**Brassica napus seed coat versus inner cotyledon proteins at mid seed filling [1-166 of 333]**

At the mid storage stage, oilseed rape seeds (cultivar Express 617) were hand-dissected, and the seed coat was compared with the inner cotyledon. The seed coat sample is maternal testa together with the endosperm. The cotyledons belong to the embryo and store most of the seed's oil and protein.

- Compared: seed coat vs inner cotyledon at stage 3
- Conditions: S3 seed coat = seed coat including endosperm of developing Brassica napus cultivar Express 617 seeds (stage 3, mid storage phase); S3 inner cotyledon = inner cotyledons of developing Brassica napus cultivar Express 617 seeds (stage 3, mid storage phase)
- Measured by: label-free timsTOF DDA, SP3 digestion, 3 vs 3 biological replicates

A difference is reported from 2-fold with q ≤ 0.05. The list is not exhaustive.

Of 9910 proteins tested, 252 were higher and 81 lower in “S3 seed coat” than in “S3 inner cotyledon”.

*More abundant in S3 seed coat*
- C06p07220.1_BnaDAR, CAA70587.1 myrosinase binding protein — 32-fold, 3/3 agree
- C05p49830.1_BnaDAR, XP_013586356.1 jacalin-related lectin 35 — 31-fold, 3/3 agree
- A08p00660.1_BnaDAR — 29-fold, 3/3 agree
- A05p28330.1_BnaDAR, XP_013652606.1 glycerophosphodiester phosphodiesterase GDPDL5 — 28-fold, 3/3 agree
- C05p20640.1_BnaDAR, NP_564146.1 DPP6 amino-terminal domain protein — 27-fold, 3/3 agree
- A06p26330.1_BnaDAR — 27-fold, 3/3 agree
- C04p17390.1_BnaDAR, XP_013635288.1 myosin-9 — 26-fold, 3/3 agree
- A02p27410.1_BnaDAR, XP_009123690.2 allene oxide synthase, chloroplastic — 25-fold, 3/3 agree
- C06p01180.1_BnaDAR, XP_013592042.1 beta-galactosidase 5 — 25-fold, 3/3 agree
- A07p13480.1_BnaDAR — 23-fold, 3/3 agree
- A08p32650.1_BnaDAR, XP_013657312.1 bifunctional UDP-glucose 4-epimerase and UDP-xylose 4-epimerase 1 — 21-fold, 3/3 agree
- A03p27860.1_BnaDAR, XP_013680897.1 probable UDP-arabinopyranose mutase 4 isoform X2 — 20-fold, 3/3 agree
- C01p06570.1_BnaDAR, XP_013595770.1 cellulose synthase A catalytic subunit 1 — 17-fold, 3/3 agree
- A07p28610.1_BnaDAR, XP_009104688.1 dehydrin ERD14 — 17-fold, 3/3 agree
- A05p28770.1_BnaDAR, XP_013725070.1 vacuolar-processing enzyme delta-isozyme isoform X1 — 17-fold, 3/3 agree
- C09p01250.1_BnaDAR, XP_013722833.1 cathepsin B-like protease 3 — 16-fold, 3/3 agree
- A09p23460.1_BnaDAR, XP_009114232.1 MLP-like protein 328 — 16-fold, 3/3 agree
- A09p64660.1_BnaDAR, XP_013716410.1 alpha-glucan water dikinase 1, chloroplastic — 15-fold, 3/3 agree
- A09p19990.1_BnaDAR, XP_009114035.1 dihydroflavonol 4-reductase — 15-fold, 3/3 agree
- A05p13020.1_BnaDAR, XP_033147611.1 COP1-interactive protein 1 — 14-fold, 3/3 agree
- A02p36740.1_BnaDAR — 14-fold, 3/3 agree
- A09p62570.1_BnaDAR — 14-fold, 3/3 agree
- C06p13970.1_BnaDAR, XP_013702285.1 beta-D-glucopyranosyl abscisate beta-glucosidase-like — 13-fold, 3/3 agree
- A10p22170.1_BnaDAR, XP_009121408.1 glutathione S-transferase F12 — 13-fold, 3/3 agree
- A06p38380.1_BnaDAR, XP_013644078.1 beta-D-xylosidase 1-like — 13-fold, 3/3 agree
- A03p50320.1_BnaDAR, XP_013737189.1 poly(U)-specific endoribonuclease-B-like — 13-fold, 3/3 agree
- A02p08560.1_BnaDAR, XP_013620594.1 ATPase 3, plasma membrane-type — 12-fold, 3/3 agree
- A03p29300.1_BnaDAR — 12-fold, 3/3 agree
- BNapus_Darmor_BZH_scaffold_122p00300.1_B, XP_013682550.1 probable inactive receptor kinase At3g02880 isoform X1 — 12-fold, 3/3 agree
- A09p09980.1_BnaDAR, XP_009112302.1 putative pentatricopeptide repeat-containing protein At3g47840 — 12-fold, 3/3 agree
- C02p39330.1_BnaDAR, XP_009144554.1 glutathione S-transferase F3 — 12-fold, 3/3 agree
- C01p21590.1_BnaDAR, XP_013671572.1 phosphatidylserine decarboxylase proenzyme 3 — 11-fold, 3/3 agree
- A03p62140.1_BnaDAR — 11-fold, 3/3 agree
- C03p33460.1_BnaDAR, XP_013628350.1 KDEL-tailed cysteine endopeptidase CEP1 — 10-fold, 3/3 agree
- A02p13560.1_BnaDAR, XP_009127474.2 glutamine synthetase cytosolic isozyme 1-2 — 10-fold, 3/3 agree
- A08p09630.1_BnaDAR, XP_013714980.1 protein ENHANCED DISEASE RESISTANCE 2-like isoform X2 — 10-fold, 3/3 agree
- A01p36430.1_BnaDAR — 10-fold, 3/3 agree
- A02p42880.1_BnaDAR, XP_009130263.1 flavonol synthase 3 — 10-fold, 3/3 agree
- A02p21340.1_BnaDAR, XP_009128231.1 protein disulfide isomerase-like 1-2 — 10-fold, 3/3 agree
- A09p39960.1_BnaDAR, XP_013642073.1 UDP-glucose 6-dehydrogenase 1 — 10-fold, 3/3 agree
- A03p44080.1_BnaDAR, XP_013657061.1 galacturonosyltransferase 8-like — 10-fold, 3/3 agree
- A09p52310.1_BnaDAR, XP_013663828.1 methylenetetrahydrofolate reductase 1 — 9.8-fold, 3/3 agree
- A06p10140.1_BnaDAR, XP_009148696.1 2-oxoglutarate-dependent dioxygenase DAO-like — 9.8-fold, 3/3 agree
- A10p22490.1_BnaDAR, XP_009121455.1 WEB family protein At5g16730, chloroplastic — 9.6-fold, 3/3 agree
- C05p20650.1_BnaDAR, NP_564147.1 DPP6 N-terminal domain-like protein — 9.5-fold, 3/3 agree
- C04p33750.1_BnaDAR, XP_013634145.1 citrate synthase 2, peroxisomal-like — 9.4-fold, 3/3 agree

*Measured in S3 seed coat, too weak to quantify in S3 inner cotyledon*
- C05p02750.1_BnaDAR, XP_013698324.1 benzaldehyde dehydrogenase (NAD(+)) — 3/3 replicates
- A09p67490.1_BnaDAR — 3/3 replicates
- C04p23730.1_BnaDAR, XP_013636559.1 protein argonaute 5 — 3/3 replicates
- C01p05470.1_BnaDAR, XP_022550217.1 alpha-aminoadipic semialdehyde synthase isoform X2 — 3/3 replicates
- A06p02130.1_BnaDAR, XP_018515539.2 jacalin-related lectin 34 isoform X2 — 3/3 replicates
- A01p14100.1_BnaDAR, XP_013738007.1 leucoanthocyanidin dioxygenase — 3/3 replicates
- C01p15580.1_BnaDAR, XP_013605942.1 subtilisin-like protease SBT3.3 — 3/3 replicates
- C03p40750.1_BnaDAR, XP_013747444.1 two-component response regulator ARR22-like — 3/3 replicates
- A04p26570.1_BnaDAR, XP_013744543.1 berberine bridge enzyme-like 15 — 3/3 replicates
- A01p12230.1_BnaDAR, XP_022568721.1 berberine bridge enzyme-like 17 — 3/3 replicates
- A05p18710.1_BnaDAR, XP_013742800.1 protein argonaute 2-like isoform X2 — 3/3 replicates
- A09p53150.1_BnaDAR — 3/3 replicates
- A08p23470.1_BnaDAR, XP_009109459.1 glutathione hydrolase 1 — 3/3 replicates
- A05p19020.1_BnaDAR, No Annotation — 3/3 replicates
- A02p08900.1_BnaDAR, XP_009126921.1 beta-galactosidase 4 — 3/3 replicates
- A05p00220.1_BnaDAR, XP_013747513.1 putative indole-3-acetic acid-amido synthetase GH3.9 — 3/3 replicates
- A10p02990.1_BnaDAR, XP_009119278.1 aldehyde oxidase 4 — 3/3 replicates
- C05p01570.1_BnaDAR, XP_013584553.1 glutathione S-transferase F6-like — 3/3 replicates
- A09p27610.1_BnaDAR — 3/3 replicates
- C08p17680.1_BnaDAR, XP_013708844.1 cytochrome P450 72C1-like — 3/3 replicates
- A06p01810.1_BnaDAR, No Annotation — 3/3 replicates
- A08p07100.1_BnaDAR — 3/3 replicates
- C04p70050.1_BnaDAR, XP_013634063.1 probable pectinesterase/pectinesterase inhibitor 16 — 3/3 replicates
- C08p47770.1_BnaDAR, XP_013708642.1 1-aminocyclopropane-1-carboxylate oxidase 3 — 3/3 replicates
- C06p37990.1_BnaDAR, XP_013592240.1 lipoxygenase 2, chloroplastic-like — 3/3 replicates
- A10p20130.1_BnaDAR, No Annotation — 3/3 replicates
- A03p04300.1_BnaDAR, XP_013680298.1 cellulose synthase A catalytic subunit 5 — 3/3 replicates
- C03p90390.1_BnaDAR, XP_013724788.1 myrosinase-binding protein 2-like — 3/3 replicates
- A02p12040.1_BnaDAR — 3/3 replicates
- A06p17750.1_BnaDAR, NP_564146.1 DPP6 amino-terminal domain protein — 3/3 replicates
- A07p15720.1_BnaDAR — 3/3 replicates
- A01p30580.1_BnaDAR — 3/3 replicates
- A09p34960.1_BnaDAR, XP_013644552.1 protein argonaute 2-like — 3/3 replicates
- C07p29190.1_BnaDAR, NP_001302502.1 senescence-specific cysteine protease SAG12-like precursor — 3/3 replicates
- A02p19020.1_BnaDAR — 3/3 replicates
- A03p27880.1_BnaDAR, XP_013680898.1 putative methylesterase 19 — 3/3 replicates
- A01p33150.1_BnaDAR — 3/3 replicates
- A06p35260.1_BnaDAR, XP_009150971.1 probable 6-phosphogluconolactonase 5 — 3/3 replicates
- A10p19070.1_BnaDAR, XP_013717633.1 indole-3-acetaldehyde oxidase-like — 3/3 replicates
- A08p15920.1_BnaDAR, XP_013701671.2 geraniol 8-hydroxylase-like — 3/3 replicates
- A01p21940.1_BnaDAR, XP_009146845.1 caffeic acid 3-O-methyltransferase — 3/3 replicates
- C03p55640.1_BnaDAR, XP_013628135.1 12-oxophytodienoate reductase 3 — 3/3 replicates
- A02p13240.1_BnaDAR — 3/3 replicates
- A02p00190.1_BnaDAR — 3/3 replicates
- A05p28060.1_BnaDAR, XP_033147932.1 polycomb group protein FERTILIZATION-INDEPENDENT ENDOSPERM — 3/3 replicates
- A06p00640.1_BnaDAR, NP_001302819.1 GDSL esterase/lipase At1g54020-like precursor — 3/3 replicates

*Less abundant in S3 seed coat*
- A01p37800.1_BnaDAR — 35-fold, 3/3 agree
- A02p39140.1_BnaDAR, NP_001302768.1 myrosinase-like precursor — 33-fold, 3/3 agree
- A03p41700.1_BnaDAR, XP_009135683.1 probable inactive serine/threonine-protein kinase fnkC isoform X2 — 31-fold, 3/3 agree
- A03p41690.1_BnaDAR — 18-fold, 3/3 agree
- C01p04540.1_BnaDAR, XP_013601224.1 alpha-L-fucosidase 2 — 18-fold, 3/3 agree
- C09p72590.1_BnaDAR, XP_013611361.1 protein RNA-directed DNA methylation 3 — 16-fold, 3/3 agree
- A03p22490.1_BnaDAR, XP_013734544.1 DNA-directed RNA polymerase V subunit 1-like isoform X2 — 16-fold, 3/3 agree
- A10p28100.1_BnaDAR, XP_013715671.1 flavonol synthase/flavanone 3-hydroxylase — 14-fold, 3/3 agree
- A06p36800.1_BnaDAR, XP_009151140.1 DEAD-box ATP-dependent RNA helicase 3, chloroplastic — 13-fold, 3/3 agree
- A06p47460.1_BnaDAR, XP_009101736.1 cruciferin BnC1 — 13-fold, 3/3 agree
- A01p13400.1_BnaDAR, XP_013725493.1 L-ascorbate oxidase homolog — 12-fold, 3/3 agree
- C08p49900.1_BnaDAR, XP_013672626.1 probable low-specificity L-threonine aldolase 1 — 12-fold, 3/3 agree
- A10p00620.1_BnaDAR, XP_013666328.1 aspartyl protease family protein 2 — 11-fold, 3/3 agree
- A03p31270.1_BnaDAR, XP_013623161.1 DNA replication licensing factor MCM7 — 11-fold, 3/3 agree
- A04p01790.1_BnaDAR — 10-fold, 3/3 agree
- A10p00600.1_BnaDAR, XP_022548940.1 protein TSS isoform X2 — 9.6-fold, 3/3 agree
- A03p03860.1_BnaDAR, XP_009131070.1 neurofilament heavy polypeptide — 9.5-fold, 3/3 agree
- A06p11290.1_BnaDAR, XP_009148915.1 protein TSS isoform X1 — 8.3-fold, 3/3 agree
- A06p05510.1_BnaDAR — 8.3-fold, 3/3 agree
- C02p11280.1_BnaDAR, XP_022561654.1 alanine--tRNA ligase, chloroplastic/mitochondrial isoform X1 — 6.7-fold, 3/3 agree
- A07p20340.1_BnaDAR, XP_009125149.1 glycerol-3-phosphate dehydrogenase — 6.7-fold, 3/3 agree
- C05p48100.1_BnaDAR, XP_013685975.1 DNA-directed RNA polymerases IV and V subunit 2-like — 6.6-fold, 3/3 agree
- C07p27530.1_BnaDAR, XP_013686942.1 DNA replication licensing factor MCM6 isoform X1 — 6.5-fold, 3/3 agree
- A06p16070.1_BnaDAR, XP_009149482.1 protein IQ-DOMAIN 32 isoform X2 — 6.5-fold, 3/3 agree
- A10p03690.1_BnaDAR, XP_009119194.1 ent-kaurenoic acid oxidase 1 — 6.3-fold, 3/3 agree
- A06p47170.1_BnaDAR, XP_009101709.1 epithiospecifier protein — 6.2-fold, 3/3 agree
- C03p59290.1_BnaDAR, No Annotation — 6.2-fold, 3/3 agree
- C05p35300.1_BnaDAR, XP_013727329.1 nucleolin 1 isoform X1 — 6.1-fold, 3/3 agree
- A02p16660.1_BnaDAR, XP_009127810.1 anthranilate phosphoribosyltransferase — 5.9-fold, 3/3 agree
- C04p08980.1_BnaDAR, XP_013703710.1 vacuolar-sorting receptor 1 — 5.1-fold, 3/3 agree
- A07p43280.1_BnaDAR, XP_009106452.1 2,3-bisphosphoglycerate-dependent phosphoglycerate mutase — 5.1-fold, 3/3 agree
- A06p46030.1_BnaDAR, XP_009101527.2 DNA replication licensing factor MCM3 — 4.9-fold, 3/3 agree
- A09p14480.1_BnaDAR, XP_013661503.1 methionine gamma-lyase — 4.8-fold, 3/3 agree
- C03p10150.1_BnaDAR, XP_013681845.1 napin embryo-specific-like — 4.8-fold, 3/3 agree
- C01p23280.1_BnaDAR — 4.6-fold, 3/3 agree
- C05p02230.1_BnaDAR, XP_013585668.1 cruciferin CRU4 — 4.5-fold, 3/3 agree
- A03p44710.1_BnaDAR — 4.2-fold, 3/3 agree
- A04p03620.1_BnaDAR — 4.1-fold, 3/3 agree
- A01p25340.1_BnaDAR, AJF23151.1 SH11 acetohydroxyacid synthase — 4-fold, 3/3 agree
- A01p21260.1_BnaDAR, XP_033136679.1 guanine nucleotide exchange factor SPIKE 1 — 3.9-fold, 3/3 agree
- A08p33270.1_BnaDAR, XP_013657450.1 starch synthase 3, chloroplastic/amyloplastic-like — 3.8-fold, 3/3 agree
- A01p18280.1_BnaDAR, XP_013741649.1 napin — 3.5-fold, 3/3 agree
- A01p18610.1_BnaDAR, XP_009143453.2 protochlorophyllide reductase B, chloroplastic — 3-fold, 3/3 agree
- A03p33050.1_BnaDAR, XP_009134697.1 stearoyl-[acyl-carrier-protein] 9-desaturase 5, chloroplastic isoform X2 — 3-fold, 3/3 agree
- C07p39740.1_BnaDAR, XP_013703693.1 sucrose synthase 2 — 2.8-fold, 3/3 agree

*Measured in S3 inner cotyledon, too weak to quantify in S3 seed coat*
- A07p31750.1_BnaDAR, XP_013661616.1 myrosinase-like isoform X2 — 3/3 replicates
- A08p31760.1_BnaDAR, XP_013661615.1 myrosinase-like isoform X1 — 3/3 replicates
- A05p35050.1_BnaDAR, EFH59135.1 lipase class 3 family protein — 3/3 replicates
- A04p17130.1_BnaDAR, XP_013743605.1 glycine-rich domain-containing protein 1-like — 3/3 replicates
- A03p06120.1_BnaDAR — 3/3 replicates
- A08p16760.1_BnaDAR, AAX58619.1 beta-ketoacyl-CoA synthase — 3/3 replicates
- A02p03460.1_BnaDAR, XP_013649845.1 acetolactate synthase small subunit 1, chloroplastic — 3/3 replicates
- A05p19180.1_BnaDAR, XP_033146852.1 jacalin-related lectin 34 isoform X1 — 3/3 replicates
- A03p05730.1_BnaDAR, XP_013728197.1 uncharacterized protein LOC106431901 — 3/3 replicates
- A06p04220.1_BnaDAR — 3/3 replicates
- A03p13490.1_BnaDAR, XP_013699468.1 nitrilase 2 — 3/3 replicates
- A03p64410.1_BnaDAR — 3/3 replicates
- A09p12850.1_BnaDAR, XP_009112666.1 ABC transporter C family member 5 isoform X1 — 3/3 replicates
- A04p04540.1_BnaDAR — 3/3 replicates
- A02p00070.1_BnaDAR, CAM91989.1 sinapoylglucose:choline sinapoyltransferase — 3/3 replicates
- A06p31730.1_BnaDAR — 3/3 replicates
- C06p35500.1_BnaDAR, XP_013590950.1 GDSL esterase/lipase At1g71691 — 3/3 replicates
- A03p09220.1_BnaDAR — 3/3 replicates
- A03p19540.1_BnaDAR, XP_018474917.1 aminoacylase-1-like — 3/3 replicates
- A02p02000.1_BnaDAR — 3/3 replicates
- C05p55280.1_BnaDAR, XP_013586038.1 CTP synthase-like — 3/3 replicates
- A08p31250.1_BnaDAR, XP_009110438.1 ACT domain-containing protein ACR11 isoform X2 — 3/3 replicates
- A06p17480.1_BnaDAR — 3/3 replicates
- A04p10280.1_BnaDAR — 3/3 replicates
- A03p00150.1_BnaDAR, XP_013723361.1 aldose reductase — 3/3 replicates
- A08p34370.1_BnaDAR, XP_013657716.1 aspartyl protease AED3 — 3/3 replicates
- A10p02580.1_BnaDAR, XP_013666395.1 ABC transporter C family member 5 isoform X2 — 3/3 replicates
- C01p02720.1_BnaDAR, XP_013599286.1 cytochrome P450 84A1 — 3/3 replicates
- BNapus_Darmor_BZH_scaffold_253p00060.1_B, YP_005089942.1 rpoC2 gene product — 3/3 replicates

The seed coat side is richer in the proanthocyanidin enzymes dihydroflavonol 4-reductase and leucoanthocyanidin dioxygenase. It is also richer in cell wall polysaccharide enzymes (cellulose synthase, UDP-glucose dehydrogenase, UDP-arabinopyranose mutase), in a myrosinase-binding protein and in jacalin-related lectin 35. The inner cotyledon is richer in the storage globulin cruciferin BnC1, oleosin, replication licensing factors MCM6 and MCM7, and components of RNA-directed DNA methylation such as RNA polymerase V. Because the seed coat sample includes endosperm, some of its proteins may come from that tissue rather than the testa.